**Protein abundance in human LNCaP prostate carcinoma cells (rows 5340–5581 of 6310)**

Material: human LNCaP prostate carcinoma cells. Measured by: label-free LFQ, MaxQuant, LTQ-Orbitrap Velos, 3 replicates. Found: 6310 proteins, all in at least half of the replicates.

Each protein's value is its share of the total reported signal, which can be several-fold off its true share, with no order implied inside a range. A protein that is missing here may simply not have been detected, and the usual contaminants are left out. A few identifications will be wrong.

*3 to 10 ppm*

- ABL1
- ACYP2
- AGFG1
- AGRN
- ALS2
- ANKH
- AP4E1
- APOBEC3B
- ARHGAP10
- ARRB2
- ASCC1
- ASPHD1
- ATAD2B
- ATF7IP
- ATN1
- AUP1
- AVEN
- BAP1
- BBS2
- BCAR1
- BPGM
- BRD9
- BTN2A1
- C9orf78
- CCDC117
- CCDC137
- CCDC91
- CCM2
- CD47
- CDC42BPG
- CDC42EP4
- CDK4
- CDK5RAP2
- CDYL
- CEMIP2
- CENPC
- CHCHD5
- CHD9
- CHMP1A
- CHMP1B
- CIAO3
- CIZ1
- CLK1
- CNOT6
- COG5
- COMMD7
- CPE
- CPQ
- CPTP
- CROCC
- CSNK1G1
- CTU1
- CWF19L2
- DCUN1D3
- DDHD1
- DDHD2
- DDX43
- DDX60L
- DENND4C
- DESI1
- DIAPH3
- DIP2A
- DMD
- DNAJB4
- DNAJC17
- DNM1
- DSN1
- DTWD1
- ECE1
- EHBP1
- ELP6
- ENDOG
- ENO3
- EPHA4
- EVI5L
- EXOSC4
- FANCD2
- FASTKD3
- FBXO45
- FPGS
- GABARAPL1
- GABARAPL2
- GALNT6
- GASK1B
- GLS2
- GNG5
- GNPTAB
- GOLGA7
- GPN1
- GRAMD1A
- GREB1
- HCFC2
- HOMER2
- HSPG2
- HYCC1
- IGSF3
- INPPL1
- IQGAP3
- ITPR2
- KAT5
- KBTBD11
- KIAA1191
- KLHL42
- KLHL7
- LMBR1
- LPCAT4
- LRCH4
- LSM3
- MAGED1
- MAP3K2
- MAPDA
- MAPRE3
- MAST3
- ME3
- MEAF6
- MED30
- MIER1
- MLST8
- MMTAG2
- MPV17L2
- NAB2
- NCKIPSD
- NDOR1
- NEMP1
- NFU1
- NKAP
- NR2C2
- ODF2
- ORC5
- OSBPL3
- PATZ1
- PBX1
- PCMTD1
- PDRG1
- PDZD11
- PGPEP1
- PHRF1
- PIK3CA
- PLCH1
- PLEKHA2
- PLEKHA7
- PMM1
- POGLUT2
- POLE
- POMP
- POMT1
- PPCDC
- PPIC
- PPIP5K1
- PPP4R3B
- PRKCB
- PSMB10
- PTDSS2
- PTPN7
- RAD18
- RAP1GAP2
- RASAL2
- REPS2
- RILPL1
- RIOK1
- RIPK2
- RNF149
- RNF41
- RP5-1042K10.7-008
- RSAD1
- RSRC2
- RUFY3
- S100A13
- SAMD1
- SDC1
- SELENOF
- SGTB
- SIDT2
- SKA3
- SLC25A30
- SLC35F2
- SMCR8
- SMIM12
- SMYD2
- SPAG1
- SPAG5
- SPATS2L
- STARD3
- STIM2
- SUMO2
- SUPT7L
- TADA2B
- TAF1
- TAF3
- TAP2
- TAPBP
- TBC1D1
- TBC1D2B
- TECPR1
- TFAP2C
- TGS1
- THAP11
- TIMP1
- TMEM106B
- TMEM231
- TMEM245
- TMEM259
- TMEM63B
- TNFRSF10A
- TP53BP2
- TRABD
- TRAPPC1
- TRIM14
- TRIM65
- TRMT12
- TRMT13
- TRPM7
- TSC22D4
- TSPAN4
- TSTD2
- UBAP2
- UBE2A
- UBE2S
- UBE2T
- UEVLD
- UNC119
- USP30
- USP32
- VRK3
- WDR47
- WDR73
- WDR83
- WNK2
- XPR1
- XYLT2
- ZBTB20
- ZBTB40
- ZBTB7A
- ZDHHC6
- ZFP62
- ZFYVE21
- ZGPAT
- ZMIZ1
- ZNF511
- ZNF609
- ZNF740
- ZNF768